KERA (Keratocan), Homo sapiens

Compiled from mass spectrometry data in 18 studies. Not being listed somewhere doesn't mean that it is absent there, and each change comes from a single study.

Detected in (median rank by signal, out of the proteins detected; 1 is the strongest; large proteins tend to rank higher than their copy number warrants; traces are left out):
  muscle-tendon tissue; no. 280 of 3000 (1 study)
  outer annulus fibrosus; no. 310 of 1500 (1 study)
  aqueous humor; no. 240 of 740 (6 studies, 210 to 410)
  breast; no. 490 of 1300 (2 studies, 290 to 690)
  NP/inner annulus fibrosus; no. 500 of 990 (1 study)
  inner annulus fibrosus; no. 550 of 970 (1 study)
  iris; no. 1800 of 2800 (1 study)
  anterior lens capsule; no. 2800 of 5500 (1 study)
  midbrain organoids; no. 4400 of 6300 (1 study)
  hippocampal graft (Homo sapiens with Mus musculus); no. 5100 of 7600 (1 study)

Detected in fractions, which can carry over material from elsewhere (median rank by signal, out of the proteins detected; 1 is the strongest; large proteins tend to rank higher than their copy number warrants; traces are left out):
  A549 cells, late endosomes (Homo sapiens with Influenza A virus); no. 2200 of 7200 (1 study)

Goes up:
  corneal endothelial cell dysfunction (bullous keratopathy) vs cataract control [aqueous humor of individual adult patients, depleted of abundant proteins]: 4.1x (n=7)

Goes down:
  reconditioning with whole blood vs decellularized [tissue-engineered human veins]: 1.5x (n=15)

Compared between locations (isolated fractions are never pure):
  late vs early endosomes, infected without amphotericin B [Homo sapiens A549 cells]: 2.2x higher (n=3)
  subacromial bursa vs supraspinatus tendon [Homo sapiens]: 2.2x lower (n=7)